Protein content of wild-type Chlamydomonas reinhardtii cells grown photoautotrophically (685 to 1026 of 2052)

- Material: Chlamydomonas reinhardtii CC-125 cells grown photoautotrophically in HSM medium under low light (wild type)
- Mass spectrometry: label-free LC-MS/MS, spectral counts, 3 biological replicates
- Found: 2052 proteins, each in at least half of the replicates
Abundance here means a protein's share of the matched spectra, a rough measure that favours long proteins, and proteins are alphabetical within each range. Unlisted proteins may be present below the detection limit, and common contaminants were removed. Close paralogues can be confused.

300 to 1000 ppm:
- CHLRE_01g000900v5 (Uncharacterized protein)
- CHLRE_01g001750v5 (peptidylprolyl isomerase)
- CHLRE_01g004950v5 (DJ-1/PfpI domain-containing protein)
- CHLRE_01g007600v5 (Chalcone-flavonone isomerase family protein)
- CHLRE_01g010400v5 (Uncharacterized protein)
- CHLRE_01g016050v5 (MPN domain-containing protein)
- CHLRE_01g021251v5 (argininosuccinate lyase)
- CHLRE_01g026550v5 (T-complex protein 1 subunit eta)
- CHLRE_01g030850v5 (Proteasome subunit alpha type)
- CHLRE_01g033550v5 (protein disulfide-isomerase)
- CHLRE_01g034000v5 (Importin N-terminal domain-containing protein)
- CHLRE_01g034400v5 (6-phosphogluconolactonase)
- CHLRE_01g047800v5 (Uncharacterized protein)
- CHLRE_01g050850v5 (Serine/threonine-protein phosphatase)
- CHLRE_01g051500v5 (Uncharacterized protein)
- CHLRE_02g077100v5 (Glutamate--cysteine ligase)
- CHLRE_02g079700v5 (aspartate carbamoyltransferase)
- CHLRE_02g080900v5 (glutaredoxin-dependent peroxiredoxin)
- CHLRE_02g084000v5 (Uncharacterized protein)
- CHLRE_02g088600v5 (ATP citrate synthase)
- CHLRE_02g089100v5 (Coatomer subunit delta)
- CHLRE_02g089450v5 (Hydroxyproline-rich glycoprotein)
- CHLRE_02g092400v5 (NTF2 domain-containing protein)
- CHLRE_02g093450v5 (fructose-bisphosphate aldolase)
- CHLRE_02g093750v5 (Thioredoxin domain-containing protein)
- CHLRE_02g097650v5 (Uncharacterized protein)
- CHLRE_02g101950v5 (RRM domain-containing protein)
- CHLRE_02g107300v5 (4-hydroxy-tetrahydrodipicolinate synthase)
- CHLRE_02g108900v5 (EF-hand domain-containing protein)
- CHLRE_02g115200v5 (Large ribosomal subunit protein uL15/eL18 domain-containing protein)
- CHLRE_02g143000v5 (Glycerol-3-phosphate acyltransferase, chloroplastic)
- CHLRE_03g145747v5 (Chorismate synthase)
- CHLRE_03g146247v5 (NADH dehydrogenase [ubiquinone] iron-sulfur protein 4, mitochondrial)
- CHLRE_03g146527v5 (glutamate-5-semialdehyde dehydrogenase)
- CHLRE_03g157700v5 (Uncharacterized protein)
- CHLRE_03g164000v5 (Uncharacterized protein)
- CHLRE_03g168450v5 (CCT-theta)
- CHLRE_03g171100v5 (Uncharacterized protein)
- CHLRE_03g171350v5 (Translocon Sec61/SecY plug domain-containing protein)
- CHLRE_03g177350v5 (Uncharacterized protein)
- CHLRE_03g182450v5 (Uncharacterized protein)
- CHLRE_03g183100v5 (Uncharacterized protein)
- CHLRE_03g196900v5 (Uncharacterized protein)
- CHLRE_03g213537v5 (Nascent polypeptide-associated complex subunit beta)
- CHLRE_04g214501v5 (polyribonucleotide nucleotidyltransferase)
- CHLRE_04g216950v5 (beta-ketoacyl-[acyl-carrier-protein] synthase III)
- CHLRE_05g243800v5 (Uncharacterized protein)
- CHLRE_06g250250v5 (V-type proton ATPase subunit C)
- CHLRE_06g250300v5 (Cytoplasmic dynein 2 heavy chain 1)
- CHLRE_06g250800v5 (WW domain-containing protein)
- CHLRE_06g257150v5 (Uncharacterized protein)
- CHLRE_06g262700v5 (Cytochrome b-c1 complex subunit 7)
- CHLRE_06g269450v5 (Eukaryotic translation initiation factor 3 subunit G)
- CHLRE_06g273600v5 (Uncharacterized protein)
- CHLRE_06g274650v5 (NAD(P)-binding domain-containing protein)
- CHLRE_06g278098v5 (Uncharacterized protein)
- CHLRE_06g292550v5 (Serine/threonine-protein phosphatase)
- CHLRE_06g294450v5 (NADP-dependent oxidoreductase domain-containing protein)
- CHLRE_06g294750v5 (Uncharacterized protein)
- CHLRE_06g298350v5 (Uncharacterized protein)
- CHLRE_06g299650v5 (ATP-dependent Clp protease proteolytic subunit)
- CHLRE_07g313700v5 (glutamate--tRNA ligase)
- CHLRE_07g331500v5 (ATP-dependent Clp protease proteolytic subunit)
- CHLRE_07g337650v5 (Pyruvate dehydrogenase E1 component subunit alpha)
- CHLRE_07g352350v5 (AAA+ ATPase domain-containing protein)
- CHLRE_08g360900v5 (Uncharacterized protein)
- CHLRE_08g361850v5 (Uncharacterized protein)
- CHLRE_08g362900v5 (PsbP C-terminal domain-containing protein)
- CHLRE_08g365400v5 (50S ribosomal protein L31)
- CHLRE_08g365632v5 (PPM-type phosphatase domain-containing protein)
- CHLRE_08g368900v5 (Alanine--tRNA ligase)
- CHLRE_08g370650v5 (Glucosamine/galactosamine-6-phosphate isomerase domain-containing protein)
- CHLRE_08g371450v5 (Coatomer subunit zeta)
- CHLRE_08g376100v5 (3'(2'),5'-bisphosphate nucleotidase 1)
- CHLRE_08g380250v5 (CP12 domain-containing protein)
- CHLRE_08g382500v5 (40S ribosomal protein S25)
- CHLRE_09g388726v5 (Uncharacterized protein)
- CHLRE_09g390763v5 (Uncharacterized protein)
- CHLRE_09g394102v5 (Guanylate kinase 1)
- CHLRE_09g394399v5 (Sas10 C-terminal domain-containing protein)
- CHLRE_09g394450v5 (RanBD1 domain-containing protein)
- CHLRE_09g396252v5 (glutathione-disulfide reductase)
- CHLRE_09g401515v5 (FAD-binding FR-type domain-containing protein)
- CHLRE_09g404000v5 (Thylakoid lumenal 17.4 kDa protein, chloroplastic)
- CHLRE_09g409100v5 (Uroporphyrinogen-III synthase)
- CHLRE_09g417150v5 (Catalase)
- CHLRE_10g423650v5 (Large ribosomal subunit protein uL11c)
- CHLRE_10g424450v5 (Uncharacterized protein)
- CHLRE_10g428750v5 (S1 motif domain-containing protein)
- CHLRE_10g433000v5 (glycine--tRNA ligase)
- CHLRE_10g433950v5 (Cyanobacterial aminoacyl-tRNA synthetase CAAD domain-containing protein)
- CHLRE_10g441200v5 (HTH La-type RNA-binding domain-containing protein)
- CHLRE_10g458500v5 (aspartate kinase)
- CHLRE_10g461250v5 (Vesicle-fusing ATPase)
- CHLRE_11g467531v5 (Flagellar associated protein)
- CHLRE_11g467550v5 (Dihydroorotase, mitochondrial)
- CHLRE_11g481500v5 (Uncharacterized protein)
- CHLRE_12g484200v5 (Uncharacterized protein)
- CHLRE_12g492600v5 (FAS1 domain-containing protein)
- CHLRE_12g494450v5 (30S ribosomal protein S16, chloroplastic)
- CHLRE_12g499800v5 (Uncharacterized protein)
- CHLRE_12g508500v5 (Peptidase M20 dimerisation domain-containing protein)
- CHLRE_12g508900v5 (Mitogen-activated protein kinase)
- CHLRE_12g513950v5 (Uncharacterized protein)
- CHLRE_12g514500v5 (Small ribosomal subunit protein uS17 N-terminal domain-containing protein)
- CHLRE_12g528700v5 (Uncharacterized protein)
- CHLRE_12g531550v5 (Eukaryotic translation initiation factor 2 subunit beta)
- CHLRE_12g537100v5 (valine--tRNA ligase)
- CHLRE_12g549350v5 (Uncharacterized protein)
- CHLRE_12g549750v5 (non-specific serine/threonine protein kinase)
- CHLRE_12g556250v5 (Uncharacterized protein)
- CHLRE_12g560300v5 (RRM domain-containing protein)
- CHLRE_12g560900v5 (Amine oxidase domain-containing protein)
- CHLRE_13g566700v5 (RRM domain-containing protein)
- CHLRE_13g581450v5 (26S proteasome regulatory subunit RPN7)
- CHLRE_13g588100v5 (Peptidyl-prolyl cis-trans isomerase)
- CHLRE_13g592200v5 (glutamate synthase (NADH))
- CHLRE_13g592450v5 (Coatomer subunit epsilon)
- CHLRE_13g602450v5 (Uncharacterized protein)
- CHLRE_13g603000v5 (PDEase domain-containing protein)
- CHLRE_14g614900v5 (glutamine--tRNA ligase)
- CHLRE_14g615950v5 (Elongation factor EF-3)
- CHLRE_14g619166v5 (non-specific serine/threonine protein kinase)
- CHLRE_14g619550v5 (Proteasome subunit alpha type-3)
- CHLRE_14g625400v5 (AAA+ ATPase domain-containing protein)
- CHLRE_14g632775v5 (PCI domain-containing protein)
- CHLRE_15g635067v5 (PBP domain-containing protein)
- CHLRE_15g635650v5 (SAP domain-containing protein)
- CHLRE_16g654500v5 (Eukaryotic translation initiation factor 3 subunit F)
- CHLRE_16g665250v5 (Thylakoid membrane protein)
- CHLRE_16g676197v5 (26S proteasome non-ATPase regulatory subunit 2 homolog)
- CHLRE_16g676314v5 (Eukaryotic translation initiation factor 3 subunit H)
- CHLRE_16g676550v5 (Uncharacterized protein)
- CHLRE_16g677205v5 (Alpha-2-macroglobulin domain-containing protein)
- CHLRE_16g677450v5 (glucose-6-phosphate 1-epimerase)
- CHLRE_16g680700v5 (Uncharacterized protein)
- CHLRE_16g681850v5 (Uridine kinase)
- CHLRE_16g683550v5 (Methionine synthase reductase)
- CHLRE_16g689647v5 (Argonaute-like protein)
- CHLRE_16g691450v5 (Uncharacterized protein)
- CHLRE_16g694850v5 (Arginine biosynthesis bifunctional protein ArgJ, chloroplastic)
- CHLRE_17g698450v5 (Uncharacterized protein)
- CHLRE_17g705400v5 (Proteasome subunit alpha type)
- CHLRE_17g710150v5 (AAA+ ATPase domain-containing protein)
- CHLRE_17g713200v5 (Uncharacterized protein)
- CHLRE_17g715250v5 (Biotin carboxyl carrier protein of acetyl-CoA carboxylase)
- CHLRE_17g715500v5 (Thioredoxin domain-containing protein)
- CHLRE_17g721700v5 (Uncharacterized protein)
- CHLRE_17g724200v5 (Lupus La protein)
- CHLRE_17g728800v5 (Isopropylmalate dehydrogenase-like domain-containing protein)
- CHLRE_17g743897v5 (thioredoxin-dependent peroxiredoxin)
- CHLRE_18g749497v5 (phosphoribosylamine--glycine ligase)
- Cre01.g018800.t1.2
- Cre03.g176833.t1.1
- Cre06.g251500.t1.2
- Cre06.g252650.t1.2
- Cre07.g328900.t1.2
- Cre09.g387171.t1.1
- Cre16.g683050.t1.1
- ERY2 (Large ribosomal subunit protein uL22c)
- NP_958359.1_2 (cytochrome b6/f complex subunit IV)
- NP_958368.1_11 (ribosomal protein L23)
- NP_958370.1_13 (ribosomal protein S19)
- NP_958371.1_14 (ribosomal protein L16)
- NP_958374.2_17 (ribosomal protein S8)
- NP_958390.1_33 (ribosomal protein S2)
- NP_958398.1_41 (RNA polymerase beta subunit I)
- NP_958403.1_46 (RNA polymerase beta' subunit)
- NP_958418.1_61 (ATP synthase CF0 A subunit)
- YPTC6 (Ras-related protein YPTC6)

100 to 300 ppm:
- CHLRE_01g002400v5 (Fungal lipase-type domain-containing protein)
- CHLRE_01g007774v5 (RING-type domain-containing protein)
- CHLRE_01g012150v5 (peptidylprolyl isomerase)
- CHLRE_01g021600v5 (RNA helicase)
- CHLRE_01g042550v5 (ER membrane protein complex subunit 1)
- CHLRE_01g044600v5 (SMP-LTD domain-containing protein)
- CHLRE_01g049900v5 (Uncharacterized protein)
- CHLRE_01g069472v5 (cysteine--tRNA ligase)
- CHLRE_02g078100v5 (Eukaryotic translation initiation factor 5B)
- CHLRE_02g079550v5 (Dynamin-related GTPase)
- CHLRE_02g082250v5 (Homoserine kinase)
- CHLRE_02g082877v5 (serine--tRNA ligase)
- CHLRE_02g091700v5 (RIB72 protein)
- CHLRE_02g094100v5 (Thioredoxin domain-containing protein)
- CHLRE_02g095122v5 (peptidylprolyl isomerase)
- CHLRE_02g097550v5 (Transcriptional regulatory protein)
- CHLRE_02g142351v5 (Thioredoxin domain-containing protein)
- CHLRE_02g147302v5 (Aminotransferase class I/classII large domain-containing protein)
- CHLRE_03g144564v5 (Peptidase M11 gametolysin domain-containing protein)
- CHLRE_03g144967v5 (AAA+ ATPase domain-containing protein)
- CHLRE_03g145247v5 (Uncharacterized protein)
- CHLRE_03g145967v5 (tRNA-binding domain-containing protein)
- CHLRE_03g146487v5 (Uncharacterized protein)
- CHLRE_03g154550v5 (Pyrroline-5-carboxylate reductase)
- CHLRE_03g155250v5 (Fungal lipase-like domain-containing protein)
- CHLRE_03g164700v5 (Uncharacterized protein)
- CHLRE_03g165000v5 (Translation factor GUF1 homolog, chloroplastic)
- CHLRE_03g171050v5 (Glycoside hydrolase)
- CHLRE_03g179860v5 (SAM-dependent MTase RsmB/NOP-type domain-containing protein)
- CHLRE_03g180850v5 (Protein transport protein SEC23)
- CHLRE_03g186000v5 (MEKHLA domain-containing protein)
- CHLRE_03g192850v5 (RNA cytidine acetyltransferase)
- CHLRE_03g198850v5 (PsbP C-terminal domain-containing protein)
- CHLRE_03g202950v5 (Calmodulin)
- CHLRE_03g203450v5 (40S ribosomal protein S21)
- CHLRE_03g204650v5 (Mitochondrial NADH:ubiquinone oxidoreductase 13 kDa subunit)
- CHLRE_04g213250v5 (Uncharacterized protein)
- CHLRE_04g214503v5 (40S ribosomal protein S12)
- CHLRE_04g226850v5 (Uncharacterized protein)
- CHLRE_05g232150v5 (Glutamate dehydrogenase)
- CHLRE_06g251150v5 (Uncharacterized protein)
- CHLRE_06g252450v5 (Uncharacterized protein)
- CHLRE_06g261450v5 (Uncharacterized protein)
- CHLRE_06g261500v5 (GST N-terminal domain-containing protein)
- CHLRE_06g271200v5 (Rhodanese domain-containing protein)
- CHLRE_06g275050v5 (folate gamma-glutamyl hydrolase)
- CHLRE_06g278087v5 (DUF7605 domain-containing protein)
- CHLRE_06g278239v5 (RRM domain-containing protein)
- CHLRE_06g279400v5 (Carboxypeptidase)
- CHLRE_06g280650v5 (Uncharacterized protein)
- CHLRE_06g289550v5 (Uncharacterized protein)
- CHLRE_06g296400v5 (Isovaleryl-CoA dehydrogenase, mitochondrial)
- CHLRE_06g304350v5 (Uncharacterized protein)
- CHLRE_07g314650v5 (Uncharacterized protein)
- CHLRE_07g316000v5 (Uncharacterized protein)
- CHLRE_07g318450v5 (Protein transport protein Sec61 subunit beta)
- CHLRE_07g319300v5 (Uncharacterized protein)
- CHLRE_07g326950v5 (tRNA-binding domain-containing protein)
- CHLRE_07g327350v5 (Calcium/calmodulin-dependent protein kinase II association-domain domain-containing protein)
- CHLRE_07g335300v5 (3-oxoacyl-[acyl-carrier-protein] synthase)
- CHLRE_07g346900v5 (Pherophorin domain-containing protein)
- CHLRE_07g349200v5 (Uncharacterized protein)
- CHLRE_08g372800v5 (Splicing factor 3B subunit 3)
- CHLRE_09g388500v5 (Rubisco LSMT substrate-binding domain-containing protein)
- CHLRE_09g389430v5 (phenylalanine--tRNA ligase)
- CHLRE_09g392692v5 (Uncharacterized protein)
- CHLRE_09g394547v5 (CBM20 domain-containing protein)
- CHLRE_09g394550v5 (ribose-phosphate diphosphokinase)
- CHLRE_09g394850v5 (LrgB-like protein)
- CHLRE_09g402500v5 (V-type proton ATPase subunit a)
- CHLRE_09g402950v5 (Armadillo-like repeats domain-containing protein)
- CHLRE_09g405050v5 (Uncharacterized protein)
- CHLRE_09g414050v5 (RuvB-like helicase)
- CHLRE_10g418100v5 (Proteasome subunit alpha type)
- CHLRE_10g434200v5 (Uncharacterized protein)
- CHLRE_10g435300v5 (Probable M18 family aminopeptidase 2)
- CHLRE_10g436350v5 (shikimate kinase)
- CHLRE_10g436500v5 (Survival protein SurE-like phosphatase/nucleotidase domain-containing protein)
- CHLRE_10g447950v5 (Uncharacterized protein)
- CHLRE_10g449550v5 (Glutaredoxin-dependent peroxiredoxin)
- CHLRE_10g453450v5 (Small nuclear ribonucleoprotein Sm D2)
- CHLRE_10g462250v5 (RRM domain-containing protein)
- CHLRE_10g465550v5 (Clp R domain-containing protein)
- CHLRE_10g466850v5 (peptidylprolyl isomerase)
- CHLRE_11g467767v5 (NADH dehydrogenase [ubiquinone] 1 alpha subcomplex subunit 12)
- CHLRE_11g467781v5 (ABC transporter domain-containing protein)
- CHLRE_11g468750v5 (DUF1499 domain-containing protein)
- CHLRE_11g476550v5 (Enoyl reductase (ER) domain-containing protein)
- CHLRE_11g476650v5 (pullulanase)
- CHLRE_11g479250v5 (Uncharacterized protein)
- CHLRE_12g483650v5 (Protein kinase domain-containing protein)
- CHLRE_12g484050v5 (60S ribosomal protein L36)
- CHLRE_12g488850v5 (Clathrin adaptor alpha/beta/gamma-adaptin appendage Ig-like subdomain domain-containing protein)
- CHLRE_12g489153v5 (60S ribosomal protein L31)
- CHLRE_12g489700v5 (ornithine carbamoyltransferase)
- CHLRE_12g489750v5 (Cilia- and flagella-associated protein 52)
- CHLRE_12g490500v5 (Uncharacterized protein)
- CHLRE_12g495650v5 (Guanine nucleotide-binding protein subunit beta-like protein)
- CHLRE_12g498950v5 (C2 domain-containing protein)
- CHLRE_12g503500v5 (Golgi apparatus protein 1)
- CHLRE_12g508050v5 (ARID domain-containing protein)
- CHLRE_12g508250v5 (USP domain-containing protein)
- CHLRE_12g510400v5 (Uncharacterized protein)
- CHLRE_12g517100v5 (Chalcone-flavonone isomerase family protein)
- CHLRE_12g519300v5 (Uncharacterized protein)
- CHLRE_12g519900v5 (Mur ligase central domain-containing protein)
- CHLRE_12g520600v5 (Uncharacterized protein)
- CHLRE_12g522350v5 (Tryptophan--tRNA ligase, cytoplasmic)
- CHLRE_12g522450v5 (Uncharacterized protein)
- CHLRE_12g530300v5 (peptidylprolyl isomerase)
- CHLRE_12g534450v5 (Uncharacterized protein)
- CHLRE_12g539100v5 (RNA helicase)
- CHLRE_12g540076v5 (FACT complex subunit)
- CHLRE_12g542300v5 (Uncharacterized protein)
- CHLRE_12g544050v5 (RRM domain-containing protein)
- CHLRE_12g553250v5 (Phosphofructokinase domain-containing protein)
- CHLRE_12g555550v5 (Gelsolin-like domain-containing protein)
- CHLRE_12g558100v5 (Protein arginine N-methyltransferase domain-containing protein)
- CHLRE_13g562150v5 (Obg-like ATPase 1)
- CHLRE_13g567700v5 (Histone H2A)
- CHLRE_13g567800v5 (Serine/threonine protein phosphatase 2A regulatory subunit)
- CHLRE_13g572900v5 (oligopeptidase A)
- CHLRE_13g573250v5 (Uncharacterized protein)
- CHLRE_13g579566v5 (Carbohydrate binding module family 25 domain-containing protein)
- CHLRE_13g586050v5 (Thioredoxin domain-containing protein)
- CHLRE_13g586300v5 (peptidylprolyl isomerase)
- CHLRE_13g602650v5 (Rhodanese domain-containing protein)
- CHLRE_14g610501v5 (Uncharacterized protein)
- CHLRE_14g617826v5 (Mitochondrial NADH:ubiquinone oxidoreductase 23 kDa subunit)
- CHLRE_14g617900v5 (Uncharacterized protein)
- CHLRE_14g623000v5 (Uncharacterized protein)
- CHLRE_14g625750v5 (Uncharacterized protein)
- CHLRE_14g626900v5 (Phosphomannomutase)
- CHLRE_14g628100v5 (RRM domain-containing protein)
- CHLRE_14g630859v5 (3-hydroxyisobutyrate dehydrogenase)
- CHLRE_14g632950v5 (CCR4-NOT transcription complex subunit 1)
- CHLRE_15g643600v5 (Iron-sulfur cluster assembly protein)
- CHLRE_16g651923v5 (prolycopene isomerase)
- CHLRE_16g655150v5 (Uncharacterized protein)
- CHLRE_16g659850v5 (Uncharacterized protein)
- CHLRE_16g663200v5 (cGMP-dependent protein kinase)
- CHLRE_16g664000v5 (SET domain-containing protein)
- CHLRE_16g664600v5 (NADH dehydrogenase [ubiquinone] 1 alpha subcomplex subunit 13)
- CHLRE_16g665364v5 (Gliding motility related CaM kinase)
- CHLRE_16g670300v5 (Suppressor of forked domain-containing protein)
- CHLRE_16g673001v5 (Lipid desaturase domain-containing protein)
- CHLRE_16g674800v5 (Plastid lipid-associated protein/fibrillin conserved domain-containing protein)
- CHLRE_16g675958v5 (Transmembrane 9 superfamily member)
- CHLRE_16g682300v5 (40S ribosomal protein S26)
- CHLRE_16g685400v5 (Uncharacterized protein)
- CHLRE_16g685901v5 (Importin N-terminal domain-containing protein)
- CHLRE_16g688550v5 (Uncharacterized protein)
- CHLRE_17g700750v5 (GPR1/FUN34/yaaH family protein)
- CHLRE_17g707900v5 (Uncharacterized protein)
- CHLRE_17g708800v5 (Glutathione synthetase)
- CHLRE_17g722150v5 (3-ketoacyl-CoA synthase)
- CHLRE_24g755497v5 (Uncharacterized protein)
- Cre02.g073550.t1.2
- Cre04.g221700.t1.2
- Cre07.g330200.t1.2
- Cre08.g367400.t1.1
- Cre09.g393173.t1.1
- Cre10.g434650.t1.1
- Cre10.g439400.t1.1
- Cre12.g507650.t1.2
- Cre17.g734612.t1.1
- DRC10 (Dynein regulatory complex protein 10)
- ND5 (NADH-ubiquinone oxidoreductase chain 5)
- NP_958364.1_7 (ATP-dependent Clp protease proteolytic subunit)
- NP_958385.1_28 (photosystem II protein H)
- P04352 (Calmodulin)
- SODA (Superoxide dismutase [Mn], mitochondrial)